# 2-oxoglutarate dehydrogenase complex component E1 (OGDH), Felis catus

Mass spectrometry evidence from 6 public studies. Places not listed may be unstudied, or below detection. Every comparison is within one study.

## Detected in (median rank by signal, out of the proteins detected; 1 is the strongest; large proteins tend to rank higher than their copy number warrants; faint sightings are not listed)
- renal cortex; #100 of 2600 (1 study)
- renal medulla; #120 of 2400 (1 study)
- heart; #90 of 530 (1 study)
- brain; #170 of 1300 (1 study)
- oocytes; #290 of 3200 (1 study)
- skeletal muscle; #420 of 2100 (1 study)
- connective tissue; #1000 of 1800 (1 study)

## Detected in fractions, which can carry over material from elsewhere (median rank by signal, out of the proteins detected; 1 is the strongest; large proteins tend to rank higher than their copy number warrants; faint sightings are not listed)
- kidney, amyloid fibril extract; #48 of 390 (1 study)